**Secreted and released proteins in culture medium of mock-transfected human HEK293 suspension cells (1 to 314 of 4404)**

Suspension-adapted HEK293 (FreeStyle 293-F) cells were grown in chemically defined, serum-free medium and received fresh medium instead of a transfection mix. After 72 hours the cells were spun out, and proteins in the cleared medium were precipitated with acetone and analysed. The medium contains no serum, so everything measured comes from the cells.

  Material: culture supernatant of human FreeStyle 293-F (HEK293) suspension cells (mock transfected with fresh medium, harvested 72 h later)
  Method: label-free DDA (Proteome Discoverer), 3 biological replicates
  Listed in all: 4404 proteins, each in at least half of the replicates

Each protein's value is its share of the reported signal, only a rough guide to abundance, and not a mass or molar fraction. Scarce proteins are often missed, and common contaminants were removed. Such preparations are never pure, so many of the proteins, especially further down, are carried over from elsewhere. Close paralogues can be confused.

  HSP90AB1, Heat shock protein HSP 90-beta: 21000 ppm, usual location: cytoplasm and melanosome
  LDHB, L-lactate dehydrogenase B chain: 19000 ppm, usual location: cytoplasm and mitochondrion
  NID1, Nidogen-1: 18000 ppm, usual location: secreted and extracellular space
  ENO1, Alpha-enolase: 16000 ppm, usual location: cytoplasm and cell membrane
  GAPDH, Glyceraldehyde-3-phosphate dehydrogenase: 15000 ppm, usual location: cytoplasm and cytosol
  CLSTN1, Calsyntenin-1: 13000 ppm, usual location: postsynaptic cell membrane and endoplasmic reticulum
  LGALS3BP, Galectin-3-binding protein: 13000 ppm, usual location: secreted and extracellular space
  CPE, Carboxypeptidase E: 13000 ppm, usual location: cytoplasmic vesicle and secretory vesicle
  EEF1A1, Elongation factor 1-alpha 1: 11000 ppm, usual location: cytoplasm and nucleus
  NME1-NME2, Nucleoside diphosphate kinase: 9000 ppm
  SERPINF1, Pigment epithelium-derived factor: 8900 ppm, usual location: secreted and melanosome
  TUBA1A, Tubulin alpha-1A chain: 8600 ppm, usual location: cytoplasm and cytoskeleton
  FASN, Fatty acid synthase: 8300 ppm, usual location: cytoplasm and melanosome
  PRDX1, Peroxiredoxin-1: 8200 ppm, usual location: cytoplasm and melanosome
  HSP90AA1, Heat shock protein HSP 90-alpha: 8200 ppm, usual location: nucleus and cytoplasm
  ALDOA, Fructose-bisphosphate aldolase A: 8100 ppm, usual location: cytoplasm and myofibril
  TNC, Tenascin: 7900 ppm, usual location: secreted and extracellular space
  LDHA, L-lactate dehydrogenase A chain: 7500 ppm, usual location: cytoplasm
  COCH, Cochlin: 7300 ppm, usual location: secreted and extracellular space
  EEF2, Elongation factor 2: 7200 ppm, usual location: cytoplasm and nucleus
  YWHAE, 14-3-3 protein epsilon: 6900 ppm, usual location: nucleus and cytoplasm
  TUBB2B, Tubulin beta-2B chain: 6700 ppm, usual location: cytoplasm and cytoskeleton
  TPI1, Triosephosphate isomerase: 6300 ppm, usual location: cytoplasm
  COL2A1, Collagen alpha-1(II) chain: 6000 ppm, usual location: secreted and extracellular space
  QSOX1, Sulfhydryl oxidase 1: 5500 ppm, usual location: Golgi and secreted
  PPIA, Peptidyl-prolyl cis-trans isomerase A: 5200 ppm, usual location: cytoplasm and secreted
  CLU, Clusterin: 5100 ppm, usual location: secreted and cytoplasm
  COL6A1, Collagen alpha-1(VI) chain: 5000 ppm
  CKB, Creatine kinase B-type: 4800 ppm, usual location: cytoplasm and cytosol
  APP, Amyloid-beta precursor protein: 4600 ppm, usual location: cell membrane and membrane
  HNRNPA2B1, Heterogeneous nuclear ribonucleoproteins A2/B1: 4400 ppm, usual location: nucleus and nucleoplasm
  PPIB, Peptidyl-prolyl cis-trans isomerase B: 4400 ppm, usual location: virion and endoplasmic reticulum
  PKM, Pyruvate kinase PKM: 4200 ppm, usual location: cytoplasm and nucleus
  PLS3, Plastin-3: 4200 ppm, usual location: cytoplasm
  HNRNPA1, Helix-destabilizing protein: 4100 ppm
  PGAM1, Phosphoglycerate mutase 1: 4000 ppm
  VCAN, Versican core protein: 3900 ppm, usual location: secreted and extracellular space
  NCL, Nucleolin: 3900 ppm, usual location: nucleus and nucleolus
  PXDN, Peroxidasin homolog: 3800 ppm, usual location: secreted and extracellular space
  UBA1, Ubiquitin-like modifier-activating enzyme 1: 3700 ppm, usual location: cytoplasm and mitochondrion
  ACLY, ATP-citrate synthase: 3700 ppm, usual location: cytoplasm and cytosol
  B4GAT1, Beta-1,4-glucuronyltransferase 1: 3600 ppm, usual location: Golgi
  HSPA8, Heat shock cognate 71 kDa protein: 3500 ppm, usual location: cytoplasm and melanosome
  LAMA1, Laminin subunit alpha-1: 3400 ppm, usual location: secreted and extracellular space
  YWHAZ, 14-3-3 protein zeta/delta: 3300 ppm, usual location: cytoplasm and melanosome
  PFN1, Profilin-1: 3300 ppm, usual location: cytoplasm and cytoskeleton
  QPCT, Glutaminyl-peptide cyclotransferase: 3300 ppm, usual location: secreted
  FN1, Fibronectin: 3200 ppm, usual location: secreted and extracellular space
  TIMP1, Metalloproteinase inhibitor 1: 3100 ppm, usual location: secreted
  AGRN, Agrin: 3100 ppm, usual location: secreted and extracellular space
  GPI, Glucose-6-phosphate isomerase: 3000 ppm, usual location: cytoplasm and secreted
  PGK1, Phosphoglycerate kinase 1: 3000 ppm, usual location: cytoplasm and cytosol
  RAN, GTP-binding nuclear protein Ran: 3000 ppm, usual location: nucleus and cytoplasm
  B2M, Beta-2-microglobulin: 2800 ppm, usual location: secreted and cell surface
  MFGE8, Lactadherin: 2800 ppm, usual location: membrane and secreted
  AHCY, Adenosylhomocysteinase: 2700 ppm, usual location: cytoplasm and melanosome
  ACTN4, Alpha-actinin-4: 2700 ppm, usual location: nucleus and cytoplasm
  GSTP1, Glutathione S-transferase P: 2600 ppm, usual location: cytoplasm and mitochondrion
  HSPA4, Heat shock 70 kDa protein 4: 2600 ppm, usual location: cytoplasm
  STIP1, Stress-induced-phosphoprotein 1: 2600 ppm, usual location: cytoplasm and nucleus
  CCT8, T-complex protein 1 subunit theta: 2500 ppm, usual location: cytoplasm and cytoskeleton
  H4C1, Histone H4: 2500 ppm, usual location: nucleus and chromosome
  MSN, Moesin: 2500 ppm, usual location: cell membrane and cytoplasm
  PAM, Peptidyl-glycine alpha-amidating monooxygenase: 2500 ppm, usual location: cytoplasmic vesicle and secretory vesicle membrane
  DAG1, Dystroglycan 1: 2500 ppm, usual location: secreted and extracellular space
  PROS1, Vitamin K-dependent protein S: 2500 ppm, usual location: secreted
  MAN1A1, Mannosyl-oligosaccharide 1,2-alpha-mannosidase IA: 2400 ppm, usual location: Golgi
  CLTC, Clathrin heavy chain: 2300 ppm
  GSN, Gelsolin: 2300 ppm, usual location: cytoplasm and cytoskeleton
  EEF1G, Elongation factor 1-gamma: 2300 ppm
  EIF4A1, Eukaryotic initiation factor 4A-I: 2200 ppm, usual location: cytoplasm and perinuclear region
  DYNC1H1, Cytoplasmic dynein 1 heavy chain 1: 2200 ppm, usual location: cytoplasm and cytoskeleton
  KPNB1, Importin subunit beta-1: 2200 ppm, usual location: cytoplasm and nucleus
  GGH, Gamma-glutamyl hydrolase: 2200 ppm, usual location: secreted and extracellular space
  GBF1, Golgi-specific brefeldin A-resistance guanine nucleotide exchange factor 1: 2200 ppm, usual location: Golgi and endoplasmic reticulum
  CFL1, Cofilin-1: 2200 ppm, usual location: nucleus and cytoplasm
  GLO1, Lactoylglutathione lyase: 2200 ppm
  UCHL1, Ubiquitin carboxyl-terminal hydrolase isozyme L1: 2100 ppm, usual location: cytoplasm and endoplasmic reticulum
  FSTL1, Follistatin-related protein 1: 2100 ppm, usual location: secreted
  PEBP1, Phosphatidylethanolamine-binding protein 1: 2100 ppm, usual location: cytoplasm
  GDI2, Rab GDP dissociation inhibitor beta: 2100 ppm, usual location: cytoplasm and membrane
  ADAMTS1, A disintegrin and metalloproteinase with thrombospondin motifs 1: 2100 ppm, usual location: secreted and extracellular space
  CCT2, T-complex protein 1 subunit beta: 2100 ppm, usual location: cytoplasm
  PRDX6, Peroxiredoxin-6: 2100 ppm, usual location: cytoplasm and lysosome
  GANAB, Neutral alpha-glucosidase AB: 2000 ppm, usual location: endoplasmic reticulum and Golgi
  CCT5, T-complex protein 1 subunit epsilon: 2000 ppm, usual location: cytoplasm and cytoskeleton
  TIMP2, Metalloproteinase inhibitor 2: 2000 ppm, usual location: secreted
  FKBP4, Peptidyl-prolyl cis-trans isomerase FKBP4: 1900 ppm, usual location: cytoplasm and cytosol
  PAICS, Bifunctional phosphoribosylaminoimidazole carboxylase/phosphoribosylaminoimidazole succinocarboxamide synthetase: 1900 ppm
  PRDX2, Peroxiredoxin-2: 1900 ppm, usual location: cytoplasm
  TKT, Transketolase: 1900 ppm
  SPARC, SPARC: 1900 ppm, usual location: secreted and extracellular space
  TCP1, T-complex protein 1 subunit alpha: 1900 ppm, usual location: cytoplasm and cytosol
  CCT3, T-complex protein 1 subunit gamma: 1900 ppm, usual location: cytoplasm
  CCT6A, T-complex protein 1 subunit zeta: 1800 ppm, usual location: cytoplasm
  ANXA5, Annexin A5: 1800 ppm
  PDIA4, Protein disulfide-isomerase A4: 1800 ppm, usual location: endoplasmic reticulum and melanosome
  MDH1, Malate dehydrogenase, cytoplasmic: 1700 ppm, usual location: cytoplasm and cytosol
  VCP, Transitional endoplasmic reticulum ATPase: 1700 ppm, usual location: cytoplasm and cytosol
  NPEPPS, Aminopeptidase: 1700 ppm
  PARK7, Parkinson disease protein 7: 1700 ppm, usual location: cell membrane and cytoplasm
  PYGL, Glycogen phosphorylase, liver form: 1700 ppm, usual location: cytoplasm and cytosol
  CAND1, Cullin-associated NEDD8-dissociated protein 1: 1700 ppm, usual location: cytoplasm and nucleus
  NUDC, Nuclear migration protein nudC: 1600 ppm, usual location: cytoplasm and cytoskeleton
  PGD, 6-phosphogluconate dehydrogenase, decarboxylating: 1600 ppm, usual location: cytoplasm
  PARP1, Poly [ADP-ribose] polymerase 1: 1600 ppm, usual location: chromosome and nucleus
  RPLP0, Large ribosomal subunit protein uL10: 1600 ppm, usual location: nucleus and cytoplasm
  ARHGDIA, Rho GDP-dissociation inhibitor 1: 1500 ppm, usual location: cytoplasm
  GART, Trifunctional purine biosynthetic protein adenosine-3: 1500 ppm
  NID2, Nidogen-2: 1500 ppm, usual location: secreted and extracellular space
  HMGN2, Non-histone chromosomal protein HMG-17: 1500 ppm, usual location: nucleus and cytoplasm
  COL4A2, Collagen alpha-2(IV) chain: 1500 ppm, usual location: secreted and extracellular space
  ILF3, Interleukin enhancer-binding factor 3: 1500 ppm, usual location: nucleus and nucleolus
  MYH9, Myosin-9: 1500 ppm, usual location: cytoplasm and cytoskeleton
  LMAN2, Vesicular integral-membrane protein VIP36: 1500 ppm, usual location: endoplasmic reticulum and Golgi
  HSPG2, Basement membrane-specific heparan sulfate proteoglycan core protein: 1500 ppm, usual location: secreted and extracellular space
  CCT7, T-complex protein 1 subunit eta: 1400 ppm, usual location: cytoplasm
  NPM1, Nucleophosmin: 1400 ppm, usual location: nucleus and nucleolus
  ST13, Hsc70-interacting protein: 1400 ppm, usual location: cytoplasm
  PSMA3, Proteasome subunit alpha type-3: 1400 ppm, usual location: cytoplasm and nucleus
  HNRNPK, Heterogeneous nuclear ribonucleoprotein K: 1400 ppm, usual location: cytoplasm and nucleus
  HSPA5, Endoplasmic reticulum chaperone BiP: 1400 ppm, usual location: endoplasmic reticulum and melanosome
  CLSTN3, Calsyntenin-3: 1400 ppm, usual location: postsynaptic cell membrane and endoplasmic reticulum
  CAP1, Adenylyl cyclase-associated protein 1: 1400 ppm, usual location: cell membrane
  H2BC21, Histone H2B type 2-E: 1400 ppm, usual location: nucleus and chromosome
  EIF3A, Eukaryotic translation initiation factor 3 subunit A: 1400 ppm, usual location: cytoplasm
  LCP1, Plastin-2: 1400 ppm, usual location: cytoplasm and cytoskeleton
  LAMC1, Laminin subunit gamma-1: 1300 ppm, usual location: secreted and extracellular space
  CDH2, Cadherin-2: 1300 ppm, usual location: cell membrane and sarcolemma
  HMGCS1, Hydroxymethylglutaryl-CoA synthase, cytoplasmic: 1300 ppm, usual location: cytoplasm
  APLP2, Amyloid beta precursor like protein 2: 1300 ppm, usual location: cell membrane and nucleus
  CCT4, T-complex protein 1 subunit delta: 1300 ppm, usual location: cytoplasm and melanosome
  SET, Protein SET: 1300 ppm, usual location: cytoplasm and cytosol
  DDX39B, Spliceosome RNA helicase DDX39B: 1300 ppm, usual location: nucleus and cytoplasm
  SDF4, 45 kDa calcium-binding protein: 1300 ppm
  FLNA, Filamin-A: 1300 ppm
  HNRNPD, Heterogeneous nuclear ribonucleoprotein D0: 1300 ppm, usual location: nucleus and cytoplasm
  VCL, Vinculin: 1300 ppm, usual location: cell membrane and cell junction
  NUCB1, Nucleobindin-1: 1300 ppm, usual location: Golgi and cytoplasm
  PLOD1, Procollagen-lysine,2-oxoglutarate 5-dioxygenase 1: 1300 ppm, usual location: rough endoplasmic reticulum membrane
  DDB1, DNA damage-binding protein 1: 1300 ppm, usual location: cytoplasm and nucleus
  SAE1, SUMO-activating enzyme subunit 1: 1300 ppm, usual location: nucleus
  XRCC6, X-ray repair cross-complementing protein 6: 1200 ppm, usual location: nucleus and chromosome
  YWHAB, 14-3-3 protein beta/alpha: 1200 ppm, usual location: cytoplasm and melanosome
  ATP6AP2, ATPase H(+)-transporting lysosomal accessory protein 2: 1200 ppm
  LAMB1, Laminin subunit beta-1: 1200 ppm, usual location: secreted and extracellular space
  PCNA, Proliferating cell nuclear antigen: 1200 ppm, usual location: nucleus
  HSD17B4, Peroxisomal multifunctional enzyme type 2: 1200 ppm, usual location: peroxisome
  MTHFD1, C-1-tetrahydrofolate synthase, cytoplasmic: 1200 ppm, usual location: cytoplasm
  PCMT1, Protein-L-isoaspartate(D-aspartate) O-methyltransferase: 1200 ppm, usual location: cytoplasm and cytosol
  H2AC20, Histone H2A type 2-C: 1200 ppm, usual location: nucleus and chromosome
  HSPD1, 60 kDa heat shock protein, mitochondrial: 1200 ppm, usual location: mitochondrion
  MDH2, Malate dehydrogenase, mitochondrial: 1200 ppm, usual location: mitochondrion
  FBLN1, Fibulin-1: 1200 ppm, usual location: secreted and extracellular space
  XRCC5, X-ray repair cross-complementing protein 5: 1200 ppm, usual location: nucleus and nucleolus
  PA2G4, Proliferation-associated protein 2G4: 1200 ppm, usual location: cytoplasm and nucleus
  HSP90B1, Endoplasmin: 1200 ppm, usual location: endoplasmic reticulum and sarcoplasmic reticulum lumen
  FBN2, Fibrillin-2: 1200 ppm, usual location: secreted and extracellular space
  ACTC1, Actin, alpha cardiac muscle 1: 1100 ppm, usual location: cytoplasm and cytoskeleton
  PSMB1, Proteasome subunit beta type-1: 1100 ppm, usual location: cytoplasm and nucleus
  TPM3, Tropomyosin alpha-3 chain: 1100 ppm
  IGFBP2, Insulin-like growth factor-binding protein 2: 1100 ppm, usual location: secreted
  PSMB5, Proteasome subunit beta type-5: 1100 ppm, usual location: cytoplasm and nucleus
  HMGB1, High mobility group protein B1: 1100 ppm, usual location: nucleus and chromosome
  EIF5A, Eukaryotic translation initiation factor 5A-1: 1100 ppm, usual location: cytoplasm and nucleus
  MAN2A1, Alpha-mannosidase 2: 1100 ppm, usual location: Golgi
  YWHAG, 14-3-3 protein gamma: 1100 ppm, usual location: cytoplasm and cytosol
  CPXM1, Probable carboxypeptidase X1: 1100 ppm, usual location: secreted
  PABPC1, Polyadenylate-binding protein 1: 1100 ppm, usual location: cytoplasm and stress granule
  SERBP1, SERPINE1 mRNA-binding protein 1: 1100 ppm, usual location: cytoplasm and nucleus
  RUVBL2, RuvB-like 2: 1100 ppm, usual location: nucleus and nucleoplasm
  PSMA7, Proteasome subunit alpha type-7: 1000 ppm, usual location: cytoplasm and nucleus
  PDCD6IP, Programmed cell death 6-interacting protein: 1000 ppm, usual location: cytoplasm and cytosol
  TARS1, Threonine--tRNA ligase 1, cytoplasmic: 1000 ppm, usual location: cytoplasm
  GALNT2, Polypeptide N-acetylgalactosaminyltransferase 2: 1000 ppm, usual location: Golgi and secreted
  HNRNPC, Heterogeneous nuclear ribonucleoproteins C1/C2: 1000 ppm
  PPP2R1A, Serine/threonine-protein phosphatase 2A 65 kDa regulatory subunit A alpha isoform: 1000 ppm, usual location: cytoplasm and nucleus
  EZR, Ezrin: 1000 ppm, usual location: apical cell membrane and cell projection
  HMGB2, High mobility group protein B2: 1000 ppm, usual location: nucleus and chromosome
  P4HB, Protein disulfide-isomerase: 1000 ppm, usual location: endoplasmic reticulum and melanosome
  NLE1, Notchless protein homolog 1: 1000 ppm, usual location: nucleus and nucleolus
  LTA4H, Leukotriene A-4 hydrolase: 1000 ppm, usual location: cytoplasm
  SSB, Lupus La protein: 1000 ppm, usual location: nucleus
  LUM, Lumican: 1000 ppm, usual location: secreted and extracellular space
  NASP, Nuclear autoantigenic sperm protein: 990 ppm, usual location: cytoplasm and nucleus
  SPTAN1, Spectrin alpha chain, non-erythrocytic 1: 980 ppm
  AKR1B1, Aldo-keto reductase family 1 member B1: 960 ppm, usual location: cytoplasm
  SPTBN1, Spectrin beta chain, non-erythrocytic 1: 960 ppm, usual location: cytoplasm and cytoskeleton
  RPSA, Small ribosomal subunit protein uS2: 960 ppm, usual location: cell membrane and cytoplasm
  TAGLN2, Transgelin-2: 950 ppm
  RUVBL1, RuvB-like 1: 950 ppm, usual location: nucleus and nucleoplasm
  YWHAQ, 14-3-3 protein theta: 940 ppm, usual location: cytoplasm
  CHORDC1, Cysteine and histidine-rich domain-containing protein 1: 940 ppm
  GOLM1, Golgi membrane protein 1: 940 ppm, usual location: Golgi
  YARS1, Tyrosine--tRNA ligase, cytoplasmic: 930 ppm, usual location: cytoplasm and nucleus
  CALR, Calreticulin: 920 ppm, usual location: endoplasmic reticulum and cytoplasm
  TALDO1, Transaldolase: 920 ppm, usual location: nucleus and cytoplasm
  COL18A1, Collagen alpha-1(XVIII) chain: 920 ppm, usual location: secreted and extracellular space
  HNRNPU, Heterogeneous nuclear ribonucleoprotein U: 920 ppm, usual location: nucleus and chromosome
  ATIC, Bifunctional purine biosynthesis protein ATIC: 910 ppm, usual location: cytoplasm and cytosol
  PPA1, Inorganic pyrophosphatase: 900 ppm, usual location: cytoplasm
  ANXA2, Annexin A2: 890 ppm, usual location: secreted and extracellular space
  MMP2, 72 kDa type IV collagenase: 880 ppm, usual location: secreted and extracellular space
  ANXA6, Annexin A6: 880 ppm, usual location: cytoplasm and melanosome
  PNP, Purine nucleoside phosphorylase: 870 ppm, usual location: cytoplasm
  GSTO1, Glutathione S-transferase omega-1: 860 ppm, usual location: cytoplasm and cytosol
  HNRNPL, Heterogeneous nuclear ribonucleoprotein L: 850 ppm, usual location: nucleus and nucleoplasm
  FLNB, Filamin-B: 850 ppm, usual location: cytoplasm and cell cortex
  RPS3, Small ribosomal subunit protein uS3: 850 ppm, usual location: cytoplasm and nucleus
  CTPS1, CTP synthase 1: 840 ppm, usual location: cytoplasm and cytosol
  TPM4, Tropomyosin alpha-4 chain: 840 ppm, usual location: cytoplasm and cytoskeleton
  B3GAT3, Galactosylgalactosylxylosylprotein 3-beta-glucuronosyltransferase 3: 840 ppm, usual location: Golgi
  TBCA, Tubulin-specific chaperone A: 840 ppm, usual location: cytoplasm and cytoskeleton
  CACYBP, Calcyclin-binding protein: 830 ppm, usual location: nucleus and cytoplasm
  H1-4, Histone H1.4: 820 ppm, usual location: nucleus and chromosome
  STC2, Stanniocalcin-2: 820 ppm, usual location: secreted
  CSE1L, Exportin-2: 810 ppm, usual location: cytoplasm and nucleus
  YWHAH, 14-3-3 protein eta: 800 ppm
  PTBP1, Polypyrimidine tract-binding protein 1: 800 ppm, usual location: nucleus
  SFPQ, Splicing factor, proline- and glutamine-rich: 800 ppm, usual location: nucleus and cytoplasm
  RBBP7, Histone-binding protein RBBP7: 790 ppm, usual location: nucleus
  CANT1, Soluble calcium-activated nucleotidase 1: 790 ppm, usual location: endoplasmic reticulum and Golgi
  RAB10, Ras-related protein Rab-10: 790 ppm, usual location: cytoplasmic vesicle membrane and Golgi
  PDIA3, Protein disulfide-isomerase A3: 780 ppm, usual location: endoplasmic reticulum and melanosome
  MAPRE1, Microtubule-associated protein RP/EB family member 1: 780 ppm, usual location: cytoplasm and cytoskeleton
  PHGDH, D-3-phosphoglycerate dehydrogenase: 760 ppm
  HNRNPAB, Heterogeneous nuclear ribonucleoprotein A/B: 760 ppm
  CST3, Cystatin-C: 750 ppm, usual location: secreted
  MRPS26, Small ribosomal subunit protein mS26: 750 ppm, usual location: mitochondrion
  PVR, Poliovirus receptor: 750 ppm
  IPO5, Importin-5: 740 ppm, usual location: cytoplasm and nucleus
  SRM, Spermidine synthase: 740 ppm
  UBA2, SUMO-activating enzyme subunit 2: 730 ppm, usual location: cytoplasm and nucleus
  RANBP1, Ran-specific GTPase-activating protein: 730 ppm
  PSMA2, Proteasome subunit alpha type-2: 730 ppm, usual location: cytoplasm and nucleus
  PSMA1, Proteasome subunit alpha type-1: 720 ppm, usual location: cytoplasm and nucleus
  TLN1, Talin-1: 720 ppm, usual location: cell projection and ruffle membrane
  WDR1, WD repeat-containing protein 1: 710 ppm, usual location: cytoplasm and cytoskeleton
  EIF4G1, Eukaryotic translation initiation factor 4 gamma 1: 710 ppm, usual location: cytoplasm and nucleus
  CAPZB, F-actin-capping protein subunit beta: 700 ppm
  GLA, Alpha-galactosidase: 700 ppm
  DSG2, Desmoglein-2: 700 ppm, usual location: cell membrane and cell junction
  RACK1, Small ribosomal subunit protein RACK1: 700 ppm, usual location: cell membrane and cytoplasm
  CTTN, Src substrate cortactin: 700 ppm, usual location: cytoplasm and cytoskeleton
  ASNS, Asparagine synthetase [glutamine-hydrolyzing]: 700 ppm
  EIF3B, Eukaryotic translation initiation factor 3 subunit B: 690 ppm, usual location: cytoplasm and stress granule
  HNRNPA3, Heterogeneous nuclear ribonucleoprotein A3: 690 ppm, usual location: nucleus
  PSMA4, Proteasome subunit alpha type-4: 690 ppm, usual location: cytoplasm and nucleus
  NME1, Nucleoside diphosphate kinase A: 690 ppm, usual location: cytoplasm and nucleus
  MCM2, DNA replication licensing factor MCM2: 690 ppm, usual location: nucleus and chromosome
  PSMA5, Proteasome subunit alpha type-5: 680 ppm, usual location: cytoplasm and nucleus
  PSAT1, Phosphoserine aminotransferase: 680 ppm
  RFC4, Replication factor C subunit 4: 680 ppm, usual location: nucleus
  FUS, RNA-binding protein FUS: 680 ppm, usual location: nucleus
  SOD1, Superoxide dismutase [Cu-Zn]: 680 ppm, usual location: cytoplasm and nucleus
  STRAP, Serine-threonine kinase receptor-associated protein: 680 ppm, usual location: cytoplasm and nucleus
  PRKDC, DNA-dependent protein kinase catalytic subunit: 670 ppm, usual location: nucleus and nucleolus
  PSMB4, Proteasome subunit beta type-4: 670 ppm, usual location: cytoplasm and nucleus
  PRSS23, Serine protease 23: 660 ppm, usual location: secreted
  FKBP3, Peptidyl-prolyl cis-trans isomerase FKBP3: 660 ppm, usual location: nucleus
  PSMA6, Proteasome subunit alpha type-6: 650 ppm, usual location: cytoplasm and nucleus
  EEF1B2, Elongation factor 1-beta: 650 ppm
  PSMD2, 26S proteasome non-ATPase regulatory subunit 2: 640 ppm
  ILF2, Interleukin enhancer-binding factor 2: 640 ppm, usual location: nucleus and nucleolus
  MRPL13, Large ribosomal subunit protein uL13m: 640 ppm, usual location: mitochondrion
  VIM, Vimentin: 630 ppm, usual location: cytoplasm and cytoskeleton
  HSPA4L, Heat shock 70 kDa protein 4L: 630 ppm, usual location: cytoplasm and nucleus
  MANEAL, Glycoprotein endo-alpha-1,2-mannosidase-like protein: 630 ppm, usual location: Golgi
  PFAS, Phosphoribosylformylglycinamidine synthase: 630 ppm, usual location: cytoplasm
  EIF3C, Eukaryotic translation initiation factor 3 subunit C: 630 ppm, usual location: cytoplasm
  GNPDA1, Glucosamine-6-phosphate deaminase 1: 630 ppm, usual location: cytoplasm
  ACAT2, Acetyl-CoA acetyltransferase, cytosolic: 630 ppm, usual location: cytoplasm and cytosol
  FSCN1, Fascin: 630 ppm, usual location: cytoplasm and cytosol
  UBE2L3, Ubiquitin-conjugating enzyme E2 L3: 630 ppm, usual location: nucleus and cytoplasm
  CLIC1, Chloride intracellular channel protein 1: 630 ppm, usual location: nucleus and cytoplasm
  XPO1, Exportin-1: 630 ppm, usual location: cytoplasm and nucleus
  PGM1, Phosphoglucomutase-1: 630 ppm, usual location: cytoplasm
  PSMC4, 26S proteasome regulatory subunit 6B: 620 ppm, usual location: cytoplasm and nucleus
  AIMP1, Aminoacyl tRNA synthase complex-interacting multifunctional protein 1: 620 ppm, usual location: nucleus and cytoplasm
  IDH1, Isocitrate dehydrogenase [NADP] cytoplasmic: 610 ppm, usual location: cytoplasm and cytosol
  PRCP, Lysosomal Pro-X carboxypeptidase: 610 ppm, usual location: lysosome
  ANP32A, Acidic leucine-rich nuclear phosphoprotein 32 family member A: 610 ppm, usual location: nucleus and cytoplasm
  WARS1, Tryptophan--tRNA ligase, cytoplasmic: 600 ppm, usual location: cytoplasm
  NONO, Non-POU domain-containing octamer-binding protein: 600 ppm, usual location: nucleus and nucleolus
  SLIT2, Slit homolog 2 protein: 600 ppm, usual location: secreted
  IQGAP1, Ras GTPase-activating-like protein IQGAP1: 600 ppm, usual location: cell membrane and nucleus
  AHSA1, Activator of 90 kDa heat shock protein ATPase homolog 1: 600 ppm, usual location: cytoplasm and cytosol
  RCC2, Protein RCC2: 590 ppm, usual location: nucleus and nucleolus
  CSDE1, Cold shock domain-containing protein E1: 590 ppm, usual location: cytoplasm and stress granule
  NAP1L1, Nucleosome assembly protein 1-like 1: 590 ppm, usual location: nucleus and melanosome
  HPRT1, Hypoxanthine-guanine phosphoribosyltransferase: 580 ppm, usual location: cytoplasm
  EPRS1, Bifunctional glutamate/proline--tRNA ligase: 580 ppm, usual location: cytoplasm and cytosol
  SUB1, Activated RNA polymerase II transcriptional coactivator p15: 580 ppm, usual location: nucleus
  AARS1, Alanine--tRNA ligase, cytoplasmic: 580 ppm, usual location: cytoplasm and nucleus
  SYNCRIP, Heterogeneous nuclear ribonucleoprotein Q: 580 ppm, usual location: cytoplasm and microsome
  UBE2N, Ubiquitin-conjugating enzyme E2 N: 580 ppm, usual location: nucleus and cytoplasm
  SAR1A, Small COPII coat GTPase SAR1A: 580 ppm, usual location: endoplasmic reticulum and Golgi
  PSMB6, Proteasome subunit beta type-6: 570 ppm, usual location: cytoplasm and nucleus
  EIF2S3, Eukaryotic translation initiation factor 2 subunit 3: 570 ppm, usual location: cytoplasm and cytosol
  NUP42, Nucleoporin NUP42: 570 ppm
  HSPH1, Heat shock protein 105 kDa: 570 ppm, usual location: cytoplasm
  STMN1, Stathmin: 570 ppm, usual location: cytoplasm and cytoskeleton
  MCM6, DNA replication licensing factor MCM6: 570 ppm, usual location: nucleus and chromosome
  PCOLCE2, Procollagen C-endopeptidase enhancer 2: 560 ppm, usual location: secreted
  PTPRK, Receptor-type tyrosine-protein phosphatase kappa: 560 ppm, usual location: cell junction and adherens junction
  PTPRF, Receptor-type tyrosine-protein phosphatase F: 560 ppm, usual location: membrane
  TPT1, Translationally-controlled tumor protein: 560 ppm
  RPS27A, Ubiquitin-ribosomal protein eS31 fusion protein: 550 ppm, usual location: cytoplasm and nucleus
  EFEMP1, EGF-containing fibulin-like extracellular matrix protein 1: 550 ppm, usual location: secreted and extracellular space
  GCN1, Stalled ribosome sensor GCN1: 550 ppm, usual location: cytoplasm
  HNRNPH1, Heterogeneous nuclear ribonucleoprotein H: 550 ppm, usual location: nucleus and nucleoplasm
  YBX3, Y-box-binding protein 3: 540 ppm, usual location: cytoplasm and nucleus
  KHSRP, Far upstream element-binding protein 2: 540 ppm, usual location: nucleus and cytoplasm
  PSMD3, 26S proteasome non-ATPase regulatory subunit 3: 540 ppm

Secreted extracellular-matrix and basement-membrane proteins stand out, including nidogen-1, tenascin, collagens II and VI, versican, laminin alpha-1, fibronectin and agrin, together with carboxypeptidase E and pigment epithelium-derived factor. Abundant cytosolic enzymes such as GAPDH, enolase and lactate dehydrogenase also rank high. These most likely come from lysed or dying cells rather than from secretion.